NG,NG-Dimethylarginine

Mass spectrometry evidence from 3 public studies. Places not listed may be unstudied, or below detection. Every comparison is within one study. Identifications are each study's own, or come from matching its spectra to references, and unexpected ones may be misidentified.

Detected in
cultured cells (Cryptococcus neoformans); 1 study
hematopoietic stem and progenitor cells (Mus musculus); 1 study

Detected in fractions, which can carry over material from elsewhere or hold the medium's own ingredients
endometrial mesenchymal stem cells, culture medium (Homo sapiens); 1 study